## TRIM29 (Tripartite motif-containing protein 29) in Homo sapiens

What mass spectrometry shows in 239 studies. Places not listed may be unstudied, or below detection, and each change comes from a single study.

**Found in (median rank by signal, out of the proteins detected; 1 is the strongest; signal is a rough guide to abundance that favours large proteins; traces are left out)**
• N/TERT-1 keratinocytes; #75 of 6900 (1 study)
• urothelial cells; #110 of 7500 (1 study)
• urothelial cells (Homo sapiens with BK polyomavirus); #120 of 7500 (1 study)
• HaCaT cells (Homo sapiens with Human alphaherpesvirus 1); #110 of 5800 (1 study)
• esophagus; #84 of 2800 (6 studies, 59 to 380)
• epidermis of skin equivalent; #110 of 3700 (1 study)
• hair shaft; #37 of 440 (3 studies, 32 to 62)
• epidermis; #85 of 1900 (5 studies, 46 to 100)
• esophageal epithelium; #100 of 2500 (1 study)
• organotypic epidermis; #220 of 6700 (1 study)
• HaCaT cells; #130 of 2300 (10 studies, middle half 99 to 310)
• bronchial epithelial cells (Homo sapiens with Severe acute respiratory syndrome-related coronavirus); #220 of 5400 (1 study)
• skin organoid epidermis; #250 of 7100 (1 study)
• cultured breast cell line; #270 of 6900 (1 study)
• skin tumor; #280 of 6500 (1 study)
• skin; #160 of 1900 (16 studies, middle half 130 to 220)
• bronchial epithelial cells (Homo sapiens with Severe acute respiratory syndrome coronavirus 2); #270 of 5400 (1 study)
• gingiva; #140 of 1400 (1 study)
• limbal epithelial stem cells; #240 of 4100 (1 study)
• NCI-H1568 cells; #360 of 7200 (1 study)
• inner foreskin; #100 of 580 (1 study)
• head and neck squamous cell carcinoma tumor; #410 of 9200 (1 study)
• RERF-LC-KJ cells; #250 of 3300 (1 study)
• amnion; #210 of 2100 (1 study)
• oral squamous cell carcinoma; #310 of 4600 (1 study)
• outer foreskin; #120 of 600 (1 study)
• bronchial epithelial cells; #310 of 3700 (3 studies, 170 to 500)
• epidermal keratinocytes; #280 of 2900 (3 studies, 41 to 510)
• SNU-C5 cells (Homo sapiens with Escherichia coli); #500 of 9100 (1 study)
• urothelial tumoroids; #320 of 3800 (1 study)
• uterine fluid; #260 of 2400 (1 study)
• HBEC3-KT cells; #370 of 4600 (1 study)
• BxPC-3 cells; #320 of 3300 (3 studies, 320 to 730)
• stratum corneum; #330 of 3500 (1 study)
• SNU-C5 cells; #510 of 8000 (1 study)
• cervical squamous cell carcinoma cells; #460 of 6300 (1 study)
• HT-29 cells; #570 of 9100 (3 studies, 110 to 1400)
• nasal epithelium ALI culture (Homo sapiens with Severe acute respiratory syndrome coronavirus 2); #400 of 4300 (1 study)
• sputum; #280 of 1900 (2 studies, 240 to 320)
• breast cell lines; #310 of 2300 (1 study)
• SCC13 cells; #450 of 4400 (1 study)
• urothelial tumor cells; #420 of 3700 (1 study)
• oral squamous cell carcinoma tissue; #280 of 1700 (1 study)
• MCF10A cells; #480 of 4500 (10 studies, middle half 430 to 700)
• HBLAK cells; #350 of 2400 (1 study)
• nasal epithelium ALI culture; #470 of 4300 (1 study)
• SCC-25 cells; #420 of 3300 (1 study)
• buccal epithelial cells; #160 of 440 (1 study)
• NCI-H292 cells; #350 of 2000 (1 study)
• HPDE cells; #390 of 2500 (1 study)
• SW480 cells; #720 of 7400 (6 studies, 270 to 1700)
• saliva (microbial community with Homo sapiens); #290 of 1100 (1 study)
• cervix; #190 of 460 (1 study)
• gingival crevicular fluid (Homo sapiens with microbial community); #450 of 2500 (1 study)
• HGEK-16 gingival keratinocytes (Homo sapiens with Aggregatibacter aphrophilus with Aggregatibacter actinomycetemcomitans); #530 of 3300 (1 study)
• N/TERT keratinocytes; #640 of 4700 (1 study)
• SCC61 cells; #540 of 3300 (1 study)
• HGEK-16 gingival keratinocytes (Homo sapiens with Aggregatibacter actinomycetemcomitans); #560 of 3300 (1 study)
• KYSE-270 cells; #880 of 8300 (1 study)
• HGEK-16 gingival keratinocytes (Homo sapiens with Aggregatibacter aphrophilus); #560 of 3300 (1 study)
• RT-112 cells; #500 of 2600 (2 studies, 210 to 790)
• craniopharyngioma; #610 of 3600 (1 study)
• HGEK-16 gingival keratinocytes; #570 of 3100 (1 study)
• SiHa cells (Homo sapiens with Human papillomavirus type 16); #660 of 3900 (1 study)
• NCM460 cells; #410 of 1300 (1 study)
• trophoblast stem cells; #820 of 5200 (2 studies, 510 to 1100)
• gastric cancer cell lines; #1000 of 7500 (1 study)
• pancreatic ductal adenocarcinoma cells; #440 of 1400 (1 study)
• EGI-1 cells; #910 of 5800 (1 study)
• LM3 cells; #870 of 5300 (1 study)
• SCaBER cells; #890 of 5400 (1 study)
• honeycomb cyst airway; #720 of 3500 (1 study)
• vagina (microbial community with Homo sapiens); #280 of 520 (1 study)
• dental plaque (microbial community with Homo sapiens); #610 of 2500 (1 study)
• MDA-MB-468 cells; #980 of 6200 (4 studies, 760 to 1400)
• keratinocytes; #800 of 4100 (6 studies, 57 to 1400)
• tear fluid and conjunctival cells; #420 of 1100 (1 study)
• patient-derived tumoroids; #1100 of 6600 (1 study)
• melanoma; #1000 of 6100 (2 studies, 570 to 1500)
• air-liquid interface bronchial epithelial cultures (Homo sapiens with Rhinovirus C); #580 of 1900 (1 study)
• H292 cells; #540 of 1700 (1 study)
• A431/CCKBR cells; #810 of 3500 (1 study)
• SQ20B cells; #790 of 3200 (1 study)
• tear fluid; #780 of 3000 (5 studies, 380 to 1300)
• luminal progenitor cells; #1100 of 5800 (1 study)
• LS1034 cells; #1300 of 7900 (1 study)
• BPH1 cells; #600 of 1600 (1 study)
• dermis; #730 of 2300 (3 studies, 180 to 1200)
• VM-Cub-1 cells; #760 of 2400 (1 study)
• tonsil; #950 of 3600 (2 studies, 750 to 1100)
• SiHa cells; #610 of 1400 (1 study)
• nasal mucosa; #1000 of 4000 (1 study)
• pancreatic tumor epithelium; #940 of 3200 (1 study)
• alveolar type 2 epithelial cells; #860 of 2600 (1 study)
• SW480 and SW620 cells; #1000 of 3700 (1 study)
• HSC-6 cells; #990 of 3200 (1 study)
• Merkel cell carcinoma xenograft tumor (Homo sapiens with Mus musculus); #1800 of 11000 (1 study)
• ocular surface; #710 of 1600 (1 study)
• A431 cells; #1600 of 7900 (3 studies, 510 to 1700)
• CaOV3 cells; #1300 of 5000 (1 study)
• JSQ-3 cells; #1100 of 3300 (1 study)
• SK-BR-3 cells; #1300 of 4500 (2 studies, 1200 to 1300)
• Hs 766T cells; #1000 of 2700 (1 study)
• enteroids; #1600 of 6300 (1 study)
• nasal secretions; #750 of 1400 (1 study)
• melanoma tumor; #1100 of 2700 (1 study)
• pancreatic tumor; #1800 of 7600 (3 studies, 1700 to 4100)
• skin dermal-epidermal junction; #630 of 920 (1 study)
• small airway; #1100 of 2600 (1 study)
• tumor interstitial fluid; #1100 of 2200 (1 study)
• placenta barrier model; #1900 of 7000 (1 study)
• metastatic pancreatic ductal adenocarcinoma tumor; #2000 of 7000 (1 study)
• HPAC cells; #1900 of 6100 (1 study)
• OVCAR-3 cells; #2200 of 7300 (3 studies, 760 to 3800)
• ovarian tumor; #2300 of 7300 (1 study)
• mammary epithelial and breast cancer cell lines; #1800 of 4300 (1 study)
• pancreatic duct-like organoids; #2000 of 5200 (2 studies, 1000 to 3000)
• HCC1937 cells; #1800 of 4100 (1 study)
• GP2d cells; #2300 of 6200 (1 study)
• intestinal epithelial cell monolayers; #2200 of 5500 (1 study)
• NIH:OVCAR-3 cells; #2100 of 4900 (1 study)
• epithelium overlying fibroblastic foci; #1500 of 2500 (1 study)
• pancreatic stroma; #2200 of 5300 (1 study)
• colorectal cancer organoids; #2400 of 6300 (2 studies, 1600 to 3300)
• Purkinje cells; #1800 of 3400 (1 study)
• choroid plexus organoids; #2500 of 6300 (1 study)
• PEO1 cells; #2600 of 6300 (1 study)
• RC-K8 cells; #3000 of 7800 (1 study)
• U-87 MG cells; #1700 of 2500 (1 study)
• SW1990 cells; #2900 of 7000 (1 study)
• Capan-2 cells; #2100 of 3700 (2 studies, 1400 to 2900)
• SW620 cells; #2900 of 6800 (3 studies, 960 to 3000)
• urinary bladder; #2400 of 4600 (1 study)
• Huh7 cells; #3300 of 8600 (2 studies, 720 to 5900)
• colon organoids; #2500 of 4800 (2 studies, 420 to 4600)
• placental villi (Homo sapiens with Zika virus); #2000 of 3200 (1 study)
• OKF6/TERT1 cells; #2300 of 4100 (1 study)
• pancreatic stellate cells; #2400 of 4200 (1 study)
• granulosa cells; #2800 of 5700 (1 study)
• breast; #3000 of 6600 (2 studies, 2700 to 3300)
• transplanted colon organoids; #3100 of 6700 (1 study)
• olfactory mucosa; #2200 of 3300 (1 study)
• jejunal enteroids; #3200 of 6700 (1 study)
• placental villi; #2200 of 3200 (1 study)
• pancreatic cancer cells; #3100 of 6300 (1 study)
• exocrine pancreas parenchyma; #3100 of 5900 (1 study)
• Caco-2 cells; #3400 of 7100 (2 studies, 3000 to 3800)
• OVSAHO cells; #2900 of 5000 (1 study)
• cardiac organoids; #3300 of 6600 (1 study)
• lung; #4100 of 9800 (2 studies, 2200 to 6000)
• T47D cells; #2600 of 3800 (1 study)
• bile duct; #2900 of 4600 (1 study)
• colon goblet cells; #3600 of 6800 (1 study)
• rectal cancer; #2800 of 4000 (1 study)
• IGROV1 cells; #3200 of 5200 (1 study)
• Caco-2 cells (Homo sapiens with Severe acute respiratory syndrome coronavirus 2); #4000 of 7400 (1 study)
• KM12C cells; #3800 of 6800 (1 study)
• colorectal tumor; #4200 of 8000 (2 studies, 3600 to 4900)
• AGS cells; #3400 of 5200 (2 studies, 3300 to 3600)
• lung tumor; #4100 of 6800 (2 studies, 3300 to 4900)
• Calu-3 cells; #4500 of 7400 (1 study)
• Calu-3 cells (Homo sapiens with Severe acute respiratory syndrome coronavirus 2); #4600 of 7400 (1 study)
• HCT116 cells; #5900 of 11000 (1 study)
• HEK293 cells; #6000 of 11000 (1 study)
• iPSC-derived astrocytes (Homo sapiens with JC polyomavirus); #5000 of 7600 (1 study)
• OV231 cells; #5000 of 7200 (1 study)
• KCNR cells; #6000 of 8700 (1 study)
• MAST109 cells; #6000 of 8700 (1 study)
• SK-MEL-28 cells; #6700 of 11000 (1 study)
• Mast97 cells; #6100 of 8700 (1 study)
• 1321N1 cells; #7600 of 11000 (1 study)

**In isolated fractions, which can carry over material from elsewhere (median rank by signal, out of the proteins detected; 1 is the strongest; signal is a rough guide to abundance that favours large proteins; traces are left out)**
• keratinocytes, integrin adhesion complexes; #49 of 1500 (1 study)
• skin, soluble ECM extract; #59 of 700 (1 study)
• OE21 cells, culture medium; #100 of 1200 (1 study)
• BxPC-3 cells, culture medium; #190 of 2600 (1 study)
• SiHa cells, cytoplasm; #250 of 2200 (1 study)
• RL95-2 cells, extracellular vesicles; #270 of 1400 (1 study)
• N/TERT keratinocytes, cell surface; #440 of 2800 (1 study)
• HaCaT cells, culture medium; #370 of 1300 (1 study)
• MCF10A cells, extracellular vesicles; #600 of 2100 (1 study)
• plasma cells, cell surface; #840 of 3500 (1 study)
• colorectal cancer organoids, culture medium; #870 of 3700 (1 study)
• HBEC34-KT cells, culture medium; #1200 of 5000 (1 study)
• nasal epithelial cells, mucus; #1100 of 4000 (1 study)

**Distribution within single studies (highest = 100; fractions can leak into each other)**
• upper aerodigestive tract cancer cell lines 100, esophagus cancer cell lines 51, large intestine cancer cell lines 14, ovary cancer cell lines 12, down to pleura cancer cell lines 5
• RERF-LC-KJ cells 100, PC-3 cells 3
• HCC1937 cells 100, SK-BR-3 cells 21, HCC1954 cells 20, HCC70 cells 16, down to LCC2 cells 9
• HCC1143 cells 100, SUM149PT cells 37, HCC38 cells 29, BT-20 cells 14, down to T47D cells 8
• HCC1937 cells 100, HCC2157 cells 12, MDA-MB-468 cells 11, HCC1599 cells 11, down to BT-549 cells 6
• HCC1937 cells 100, MDA-MB-468 cells 45, HCC1599 cells 38, HCC2157 cells 22, down to MDA-MB-453 cells 12
• HT-29 cells 100, induced pluripotent stem cells 5, RKO cells 4
• KYSE-270 cells 100
• CAL-33 cells 100, HEK293T cells 15, Jurkat cells 9, SK-N-AS cells 8
• A431 cells 100, MCF7 cells 5
• HPAC cells 100, SW1990 cells 51
• NCI-H1437 cells culture medium 100
• CaOV3 cells 100, NIH:OVCAR-3 cells 49, OVSAHO cells 27, IGROV1 cells 21, down to A2780 cells 5
• MCF10A cells 100, MDA-MB-231 cells 1, BT-549 cells 1

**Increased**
• gefitinib (48 h) vs untreated, both with control siRNA — human A431 epidermoid carcinoma cells — 1.3x (n=3)
• V8 protease (24 h) vs vehicle control — culture medium of human HaCaT keratinocytes — 1.6x (n=5)
• passage 0 vs day 17 of differentiation — human induced pluripotent stem cells differentiated into keratinocytes in culture — 2.1x (n=5)
• squamous cell carcinoma vs adenocarcinoma — early-stage non-small cell lung cancer tumours — 5.9x (n=32)
• squamous cell carcinoma vs adenocarcinoma — primary non-small cell lung tumours from patients — 12x (n=24)
• pancreatic ductal adenocarcinoma vs normal — formalin-fixed paraffin-embedded pancreas tissue from people — 7.6x (n=9)
• day 59 duct-like organoids vs day 13 pancreatic progenitors — pancreatic cells differentiated in vitro from human embryonic stem cell line HUES8 — 21x (n=3)

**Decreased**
• TGF-β1 (2 ng/ml, days 7-13) vs untreated, both at day 13 — primary human alveolar type 2 epithelial cells cultured in decellularized human lung slices (newly synthesized proteins) — 6.7x (n=4)
• BT-549 triple-negative breast cancer cells vs non-tumorigenic MCF-10A cells — human BT-549 breast cancer cells vs human MCF-10A breast epithelial cells — 81x (n=9)
• alpha variant SARS-CoV-2 (7 days) vs not infected — human Calu-3 lung adenocarcinoma cells — 1.4x (n=3)
• goblet cells vs stem cells — goblet cells of human colon organoids grown in vitro vs stem cells of human colon organoids grown in vitro — 1.5x (n=3)
• UVA irradiation (7 days) vs unirradiated — primary normal human epidermal keratinocytes (NHEK) expanded in culture — 1.9x (n=3)
• active eosinophilic esophagitis vs controls without active disease — esophageal biopsies from people — 1.5x (n=15)
• Barrett's esophagus vs normal esophagus — esophageal biopsies from humans — 29x (n=5)
• apical-out suspension culture vs Matrigel culture, both in differentiation medium for 6 days — human jejunal enteroids derived from adult stem cells — 16x (n=4)
• LNCaP prostate cancer cells vs benign RWPE-1 cells, both in MEM — human LNCaP prostate cancer cells vs human RWPE-1 benign prostate epithelial cells — 5.8x (n=3)
• lung adenocarcinoma vs squamous cell carcinoma — formalin-fixed paraffin-embedded non-small cell lung cancer tissue — 5.2x (n=14)
• transformed M1B26 cells vs MCF10A cells — FACS-sorted green-labelled human M1B26 cells (transformed MCF10A derivative) vs FACS-sorted red-labelled human MCF10A breast epithelial cells — 1.9x (n=5)
• TGF-β1 (10 days) vs untreated — human MCF10A cells — 6x (n=2)
• MDA-MB-231 triple-negative breast cancer cells vs non-tumorigenic MCF-10A cells — human MDA-MB-231 breast cancer cells vs human MCF-10A breast epithelial cells — 75x (n=9)
• PC3 prostate cancer cells vs benign RWPE-1 cells, both in MEM — human PC3 prostate cancer cells vs human RWPE-1 benign prostate epithelial cells — 2.8x (n=3)
• 2 days after wounding vs 1 day after wounding — full-thickness skin biopsies from leg wounds of healthy older adults — 1.4x (n=14)
• 7 days after wounding vs 1 day after wounding — full-thickness skin biopsies from leg wounds of healthy older adults — 1.5x (n=14)
• SW620 vs SW480 cells — human SW620 colorectal adenocarcinoma cells vs human SW480 colorectal adenocarcinoma cells — 3.2x (n=3)
• BAP1 overexpression vs control — trophoblast organoids derived from human trophoblast stem cells — 1.7x (n=3)

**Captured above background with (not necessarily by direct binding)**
• 3xFLAG-AMBRA1 pull-down vs 3xFLAG alone, both with pevonedistat — anti-FLAG pull-downs from human BT-12 atypical teratoid rhabdoid tumor cells — 4.1x (n=5)
• x-alk-IAA probe with UV vs DMSO vehicle — neutravidin pull-downs of clicked probe-labeled proteins from human epithelial cancer cells — quantified only in x-alk-IAA UV (n=4)
• 3D spheroids (tumor-initiating cell enriched) vs 2D culture — human L3.6pl pancreatic cancer cells — 1.5x (n=2)
• 3D spheroids (tumor-initiating cell enriched) vs 2D culture — human L3.6sl pancreatic cancer cells — 1.3x (n=2)
• FLAG-GFP PPP2R1A pull-down vs FLAG-GFP alone — FLAG-GFP tandem affinity purifications from human MCF10A cells — quantified only in MCF10A PPP2R1A (n=3)

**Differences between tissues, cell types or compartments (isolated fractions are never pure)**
• immune-enriched vs tumor-enriched cellular neighborhood — archival FFPE triple-negative breast cancer tissue, laser-microdissected cellular neighborhoods — 3.8x lower (n=4)
• cultured fibroblasts vs cultured keratinocytes — Homo sapiens — quantified only in keratinocytes (n=5)
• HT-29 cells vs iPSCs — Homo sapiens — 18x higher (n=3)
• KURAMOCHI vs NIHOVCAR3 cells — Homo sapiens — 3x lower (n=6)
• KURAMOCHI vs CAOV3 cells — Homo sapiens — 6.2x lower (n=6)
• SCC-25 cells vs HSC-6 cells — Homo sapiens — 3.2x higher (n=3)
• small extracellular vesicles vs cell lysate — human SW480 colorectal cancer cells — quantified only in SW480 sEV (n=3)
• large extracellular vesicles vs cell lysate — human SW480 colorectal cancer cells — quantified only in SW480 lEV (n=3)
• small extracellular vesicles vs cell lysate — human SW620 colorectal cancer cells — quantified only in SW620 sEV (n=3)
• large extracellular vesicles vs cell lysate — human SW620 colorectal cancer cells — quantified only in SW620 lEV (n=3)
• small membrane-bound remnants vs cell lysate — human SW620 colorectal cancer cells — quantified only in SW620 sMB-R (n=3)

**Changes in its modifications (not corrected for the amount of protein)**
• S104 phosphorylation (Q14134): hypoxia and glucose deprivation vs normoxia and glucose-replete — human 5637 bladder cancer cells — 3.1x lower (n=3)
• S104 phosphorylation (Q14134): LB-100 (4 µM, 12 h) vs untreated — human SW-480 colorectal adenocarcinoma cells — 1.5x higher (n=4)
• S12 phosphorylation (Q14134): LB-100 (4 µM, 12 h) vs untreated — human SW-480 colorectal adenocarcinoma cells — 2.2x higher (n=4)
• S166 phosphorylation (Q14134): 10% serum (10 min) vs untreated — human HaCaT cells — 14x higher (n=4)
• S166 phosphorylation (Q14134): LB-100 (4 µM, 12 h) vs untreated — human SW-480 colorectal adenocarcinoma cells — 3.8x higher (n=4)
• S21 phosphorylation (Q14134): hypoxia and glucose deprivation vs normoxia and glucose-replete — human 5637 bladder cancer cells — 3.1x lower (n=3)
• S489 phosphorylation (Q14134): hypoxia and glucose deprivation vs normoxia and glucose-replete — human 5637 bladder cancer cells — 2.6x lower (n=3)
• S489 phosphorylation (Q14134): LB-100 (4 µM, 12 h) vs untreated — human SW-480 colorectal adenocarcinoma cells — 1.8x higher (n=4)
• S540 phosphorylation (Q14134): 10% serum (10 min) vs untreated — human HaCaT cells — 1.6x lower (n=4)
• S85 phosphorylation (Q14134): 10% serum (10 min) vs untreated — human HaCaT cells — 1.5x lower (n=4)
• S98 phosphorylation (Q14134): 10% serum (10 min) vs untreated — human HaCaT cells — 2.4x lower (n=4)
• T158 phosphorylation (Q14134): 10% serum (10 min) vs untreated — human HaCaT cells — 5.3x lower (n=4)
• T476 phosphorylation (Q14134): LB-100 (4 µM, 12 h) vs untreated — human SW-480 colorectal adenocarcinoma cells — 2.2x higher (n=4)